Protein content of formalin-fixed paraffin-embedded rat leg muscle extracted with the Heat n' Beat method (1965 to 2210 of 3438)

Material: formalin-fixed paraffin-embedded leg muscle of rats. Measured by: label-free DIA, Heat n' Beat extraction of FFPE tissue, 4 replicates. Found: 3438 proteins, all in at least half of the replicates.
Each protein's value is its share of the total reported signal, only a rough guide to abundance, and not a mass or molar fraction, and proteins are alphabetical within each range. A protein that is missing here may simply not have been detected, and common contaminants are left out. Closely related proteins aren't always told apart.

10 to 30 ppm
Gene,Protein id,Name
Abcf2,A0A096MIV5,ATP binding cassette subfamily F member 2
Abi1,Q9QZM5,Abl interactor 1
Acin1,A0A8I6AU50,Apoptotic chromatin condensation inducer 1
Acot7,A0A8I6ACH7,Cytosolic acyl coenzyme A thioester hydrolase
Acsf3,D3ZUX7,Acyl-CoA synthetase family member 3
Acsl3,Q63151,Fatty acid CoA ligase Acsl3
Actl6a,Q4KM87,Actin-like protein 6A
Adi1,Q562C9,Acireductone dioxygenase
Agrn,F1LPF2,Agrin
Ahnak2,A0A8I6AAE1,AHNAK nucleoprotein 2
Aimp2,Q32PX2,Aminoacyl tRNA synthase complex-interacting multifunctional protein 2
Aldh1a3,Q8K4D8,Retinaldehyde dehydrogenase 3
Ano10,A0A8I5ZUI2,Anoctamin
Api5,B1WC49,Apoptosis inhibitor 5
Apoa2,P04638,Apolipoprotein A-II
Arhgap1,D4A6C5,Rho GTPase activating protein 1
Arhgef1,A0A0G2JU01,Rho guanine nucleotide exchange factor 1
Atp6v0a4,D4A1H0,V-type proton ATPase subunit a
Atp6v0d1,A0A8I6AMP1,V-type proton ATPase subunit
Atp6v1c1,Q5FVI6,V-type proton ATPase subunit C 1
Babam2,Q6P7Q1,BRISC and BRCA1-A complex member 2
Bcl2l13,A0A8I6ABQ2,Bcl2-like 13
Bhmt,O09171,Betaine--homocysteine S-methyltransferase 1
Bola2l2,A0A8I6AEV8,BolA-like protein 2
Ca5b,Q66HG6,"Carbonic anhydrase 5B, mitochondrial"
Capza3,Q9WUV6,F-actin-capping protein subunit alpha-3
Carhsp1,Q9WU49,Calcium-regulated heat stable protein 1
Ccdc158,D3ZHH5,Coiled-coil domain containing 158
Ccdc50,Q810U0,Coiled-coil domain-containing protein 50
Ccdc80,Q6QD51,Coiled-coil domain-containing protein 80
Ccdc91,A0A8I6A3R2,Coiled-coil domain containing 91
Ccdc93,Q5BJT7,Coiled-coil domain-containing protein 93
Cd44,P26051,CD44 antigen
Cdc34,D4A453,"Cell division cycle 34, ubiqiutin conjugating enzyme"
Celf1,Q4QQT3,CUGBP Elav-like family member 1
Celf2,A0A8I5ZWV8,"CUGBP, Elav-like family member 2"
Cenpv,D4A9A3,Centromere protein V
Cnpy3,G3V828,Protein canopy homolog 3
Cox7a2l,A0A8I6GHX2,"Cytochrome c oxidase subunit 7A2-like, mitochondrial"
Cul2,A0A8I6G8I6,Cullin 2
Dad1,P61805,Dolichyl-diphosphooligosaccharide--protein glycosyltransferase subunit DAD1
Dazap1,A0A8J8XF56,DAZ-associated protein 1
Dcaf8,Q5U2M6,DDB1- and CUL4-associated factor 8
Dgat1,A0A8I6AI97,O-acyltransferase
Dtd1,B0K014,D-aminoacyl-tRNA deacylase
Edc4,Q3ZAV8,Enhancer of mRNA-decapping protein 4
Efemp2,A0A0G2K2R5,
Efhd2,Q4FZY0,EF-hand domain-containing protein D2
Eftud2,A0A8I6AI35,
Ehd3,Q8R491,EH domain-containing protein 3
Eif1a,Q6VV72,Eukaryotic translation initiation factor 1A
Eif2b5,Q64350,Translation initiation factor eIF2B subunit epsilon
Eif4g2,A0A8I6A1T4,
Eif5,Q07205,Eukaryotic translation initiation factor 5
Elp1,F1LP76,Elongator complex protein 1
Emd,Q6PCU4,Emerin
Enpp3,P97675,Ectonucleotide pyrophosphatase/phosphodiesterase family member 3
ENSRNOG00000066814,A0A8I5Y9R1,
ENSRNOG00000068649,D3ZHM9,Ig-like domain-containing protein
Ephx2,P80299,Bifunctional epoxide hydrolase 2
Eps15l1,A0A8I6A726,Epidermal growth factor receptor substrate 15-like 1
Faf1,Q924K2,FAS-associated factor 1
Fam114a2,A0A8I6APK7,"Family with sequence similarity 114, member A2"
Fam98a,Q5FWT1,Protein FAM98A
Fcho2,D3ZYR1,F-BAR domain only protein 2
G3bp2,F7F5P9,
Gbp7,D3ZV82,Guanylate binding protein 7
Gmfb,Q63228,Glia maturation factor beta
Gna11,Q9JID2,Guanine nucleotide-binding protein subunit alpha-11
Grpel1,P97576,"GrpE protein homolog 1, mitochondrial"
Gsk3a,P18265,Glycogen synthase kinase-3 alpha
Gsk3b,P18266,Glycogen synthase kinase-3 beta
Gsr,A0A8I6A0A3,Glutathione reductase
Gsta5,P46418,Glutathione S-transferase alpha-5
Hcls1,F7F5Q9,Hematopoietic cell specific Lyn substrate 1
Hint1l2,A0A8I5ZQ74,Histidine triad nucleotide binding protein 1 like 2
Hint3,Q8K3P7,Adenosine 5'-monophosphoramidase HINT3
Iars2,A0A0G2K261,"Isoleucine--tRNA ligase, mitochondrial"
Ilf2,B2RZC6,Interleukin enhancer-binding factor 2
Impdh1,D3ZLZ7,Inosine-5'-monophosphate dehydrogenase 1
Ist1,A0A8I6AJP9,IST1 homolog
Itih4,Q5EBC0,Inter-alpha-trypsin inhibitor heavy chain 4
Klc2,F7ET11,Kinesin light chain
Kpna1,P83953,Importin subunit alpha-5
L2hgdh,A0A8I6A287,
Lamtor1,Q6P791,Ragulator complex protein LAMTOR1
Lnpep,P97629,Leucyl-cystinyl aminopeptidase
Lrp2,P98158,Low-density lipoprotein receptor-related protein 2
Maoa,P21396,Amine oxidase [flavin-containing] A
Map1a,P34926,Microtubule-associated protein 1A
Map1s,P0C5W1,Microtubule-associated protein 1S
Mat2b,Q5U2R0,Methionine adenosyltransferase 2 subunit beta
Mbnl1,A0A0G2JX72,Muscleblind-like splicing regulator 1
Mcm6,A0A8I6A784,DNA replication licensing factor MCM6
Mcts1,Q4G009,Malignant T-cell-amplified sequence 1
Memo1,F1LNE5,Protein MEMO1
Mfn1,Q8R4Z9,Mitofusin-1
Mia3,A0A0G2JVM2,MIA SH3 domain ER export factor 3
Mix23,D4A305,Protein MIX23
Mrpl1,D3ZFE9,Large ribosomal subunit protein uL1m
Mrpl22,P0C2C0,Large ribosomal subunit protein uL22m
Mrpl37,Q6AXT0,Large ribosomal subunit protein mL37
Mrpl47,F7EW23,Large ribosomal subunit protein uL29m
Mrps21,B2RYT0,Mitochondrial ribosomal protein S21
Mrps9,B0BN68,
Mtmr1,A0A0G2JUZ0,"phosphatidylinositol-3,5-bisphosphate 3-phosphatase"
Mydgf,A0A8I5ZTQ0,Myeloid-derived growth factor
Myo1b,Q05096,Unconventional myosin-Ib
Napg,A0A0G2K350,Gamma-soluble NSF attachment protein
Nck2,D4A3M8,Cytoplasmic protein
Nherf2,A0A8I5ZPM4,Na(+)/H(+) exchange regulatory cofactor NHE-RF
Niban2,B4F7E8,Protein Niban 2
Nop58,Q9QZ86,Nucleolar protein 58
Nrbp1,A0A8I5ZTU0,Nuclear receptor binding protein 1
Nudt11,D3ZYH3,Diphosphoinositol polyphosphate phosphohydrolase 3-alpha
Nudt3,Q566C7,Diphosphoinositol polyphosphate phosphohydrolase 1
Opa1,A0A8I6A517,"Dynamin-like GTPase OPA1, mitochondrial"
Optn,Q8R5M4,Optineurin
Otud4,F1M7Q7,ubiquitinyl hydrolase 1
Palm,A0A8I6AUR8,Paralemmin-1
Parp1,P27008,Poly [ADP-ribose] polymerase 1
Parp14,F1LZ05,Poly [ADP-ribose] polymerase
Pccb,P07633,"Propionyl-CoA carboxylase beta chain, mitochondrial"
Pck2,A0A8I6AH39,phosphoenolpyruvate carboxykinase (GTP)
Pgam5,G3V9N1,"Serine/threonine-protein phosphatase PGAM5, mitochondrial"
Picalm,A0A0G2JTT2,Phosphatidylinositol binding clathrin assembly protein
Ppil1,Q4KLI4,Peptidyl-prolyl cis-trans isomerase
Ppm1b,P35815,Protein phosphatase 1B
Ppp1cc,P63088,Serine/threonine-protein phosphatase PP1-gamma catalytic subunit
Ppp1r9b,O35274,Neurabin-2
Prrc2c,A0A8I5Y7A0,Proline-rich coiled-coil 2C
Ptrh2,Q5XI86,
Pxn,A0A8I6AAE7,Paxillin
Rab31,Q6GQP4,Ras-related protein Rab-31
Rab5a,A0A8I5ZS76,small monomeric GTPase
Rabggtb,F1LSM6,Geranylgeranyl transferase type-2 subunit beta
Rangap1,A0A0G2K5R3,Ran GTPase-activating protein 1
Rbmxl2,A0A8I6A7X4,
Rbx1,A0A0G2JUC8,cullin-RING-type E3 NEDD8 transferase
Rcn2,A0A8L2QBI0,Reticulocalbin 2
Rdh14,D3ZUY0,Retinol dehydrogenase 14
Rela,A0A8I5ZMV7,"RELA proto-oncogene, NF-kB subunit"
Retsat,A0A8I6A1R3,"All-trans-retinol 13,14-reductase"
Rexo2,A0A0G2K038,"Oligoribonuclease, mitochondrial"
Rtca,Q68FS8,RNA 3'-terminal phosphate cyclase
Septin9,A0A8I6GM30,Septin-9
Serpina4,A0A8I5ZZZ2,
Serpinb9,Q6AYF8,
Sf3b1,G3V7T6,Splicing factor 3B subunit 1
Sgcb,D4A5E5,Beta-sarcoglycan
Sgsh,A0A8I5ZZ84,N-sulfoglucosamine sulfohydrolase
Sipa1,E9PSX8,Signal-induced proliferation-associated protein 1
Smarcc2,A0A8I6A5E1,
Smc3,F1LQB2,Structural maintenance of chromosomes protein
Sorbs1,F1M865,Sorbin and SH3 domain containing 1
Sorbs3,A0A8I6ANW9,
Spcs2,D3ZD11,Signal peptidase complex subunit 2
Spr,P18297,Sepiapterin reductase
Sptbn4,A0A0G2K677,"Spectrin, beta, non-erythrocytic 4"
Srp72,A0A8I5ZUX3,Signal recognition particle subunit SRP72
Srp9,D4A511,Signal recognition particle 9 kDa protein
Srpx,Q63769,Sushi repeat-containing protein SRPX
Stat1,F1M9D6,Signal transducer and activator of transcription
Steap4,Q4V8K1,Metalloreductase STEAP4
Stk24,B0LT89,Serine/threonine-protein kinase 24
Stk38,A0A0U1RS40,non-specific serine/threonine protein kinase
Stom,A0A8I5YCP1,
Strip1,A0A8I6A1T2,
Stt3a,A0A8I6AND0,Dolichyl-diphosphooligosaccharide--protein glycosyltransferase subunit STT3A
Stx7,O70257,Syntaxin-7
Suox,A0A8I6ABF6,
Tapt1,A0A8I6A632,Transmembrane anterior posterior transformation 1
Tbc1d17,B1H264,
Tfam,Q91ZW1,"Transcription factor A, mitochondrial"
Thnsl2,A0A8L2Q4L2,Threonine synthase-like 2
Tmt1a,Q3KRE2,Thiol methyltransferase 1A
Tmx1,A0A0G2K1D9,Thioredoxin-related transmembrane protein 1
Tmx3,A0A8I6ARW7,protein disulfide-isomerase
Tnks1bp1,D3ZF26,Tankyrase 1 binding protein 1
Tomm20,Q62760,Mitochondrial import receptor subunit TOM20 homolog
Tomm70,Q75Q39,Mitochondrial import receptor subunit TOM70
Tpp1,Q9EQV6,Tripeptidyl-peptidase 1
Tpr,F1MA98,Nucleoprotein TPR
Trappc4,A0A0G2JSL2,Trafficking protein particle complex subunit
Ttbk1,A0A0G2JTK1,non-specific serine/threonine protein kinase
Twf1,Q5RJR2,Twinfilin-1
Txnrd2,Q9Z0J5,"Thioredoxin reductase 2, mitochondrial"
Uba2,A0A8I6A3Z5,SUMO-activating enzyme subunit 2
Ubap2,A0A0G2JYD1,Ubiquitin-associated protein 2
Ubap2l,A0A8I5ZUK2,Ubiquitin associated protein 2-like
Ube3a,A0A8I5ZM14,Ubiquitin-protein ligase E3A
Ubl4a,B2GV38,Ubiquitin-like protein 4A
Ufl1,B2GV24,E3 UFM1-protein ligase 1
Usp47,F1MAA1,Ubiquitin carboxyl-terminal hydrolase 47
Utrn,G3V7L1,Utrophin
Vps26b,B1WBS4,VPS26 retromer complex component B
Wasf2,Q5FWU0,Wiskott-Aldrich syndrome protein family member
Wfs1,A0A8I6A452,
Ykt6,Q5EGY4,Synaptobrevin homolog YKT6
Ythdc1,Q9QY02,YTH domain-containing protein 1

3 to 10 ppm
Gene name,Protein id,Description
Adss,D4AEP0,
Carm1,Q4AE70,Histone-arginine methyltransferase CARM1
Cdkn1b,O08769,Cyclin-dependent kinase inhibitor 1B
Dbn1,Q07266,Drebrin
Dera,A0A8I6A8V2,Deoxyribose-phosphate aldolase
Eif3m,A0A8I5XV17,Eukaryotic translation initiation factor 3 subunit M
ENSRNOG00000064086,A0A8I6AQ74,
Fah,P25093,Fumarylacetoacetase
Fmnl1,A0A8I6A0N3,Formin-like 1
Git1,Q9Z272,ARF GTPase-activating protein GIT1
Gpx7,A0A8I6ARN0,Glutathione peroxidase
Ifi47,E9PU10,Interferon gamma inducible protein 47
Igf2r,A0A8I6AI55,Insulin-like growth factor 2 receptor
Itga5,A0A8I5YCC9,
Macf1,D3ZHV2,Microtubule-actin cross-linking factor 1
Mob4,Q9QYW3,MOB-like protein phocein
Mrc2,Q4TU93,C-type mannose receptor 2
Mrpl18,A0A8I5Y0J7,Large ribosomal subunit protein uL18m
Nmnat3,A0A8I5ZNV6,
Nup98,P49793,Nuclear pore complex protein Nup98-Nup96
Olfml1,Q66H86,Olfactomedin-like protein 1
Pm20d1,F1M0Q9,N-fatty-acyl-amino acid synthase/hydrolase PM20D1
Pml,A0A8I6GKM3,PML nuclear body scaffold
Ppme1,Q4FZT2,Protein phosphatase methylesterase 1
Psmf1,Q5XIU5,Proteasome inhibitor PI31 subunit
Pspc1,Q4KLH4,Paraspeckle component 1
Pter,Q63530,N-acetyltaurine hydrolase
Ptgfrn,Q62786,Prostaglandin F2 receptor negative regulator
Ptprd,A0A8I6A6R5,protein-tyrosine-phosphatase
Rab5b,A0A8I6AII6,
Rab8a,P35280,Ras-related protein Rab-8A
Ranbp2,A0A8I5YC36,E3 SUMO-protein ligase RanBP2
Serpinf2,A0A8I6AQI7,Serpin family F member 2
Siae,A0A0A0MY22,Sialate O-acetylesterase
Smarca4,Q8K1P7,SWI/SNF-related matrix-associated actin-dependent regulator of chromatin subfamily A member 4
Snw1,D4A8G7,SNW domain-containing protein 1
Snx27,G3V8U4,Sorting nexin 27
Srp68,B2RYI2,Signal recognition particle subunit SRP68
Srrt,A0A8I6AM26,Arsenite-resistance protein 2
Stat5b,A0A0G2JSR4,Signal transducer and activator of transcription
Sult1a1,P17988,Sulfotransferase 1A1
Tbcc,B2GUZ7,Tubulin folding cofactor C
Tmem256,F1LYI7,Transmembrane protein 256
Top1,Q9WUL0,DNA topoisomerase 1
Tubb1,M0R8B6,Tubulin beta chain
Vamp2,P63045,Vesicle-associated membrane protein 2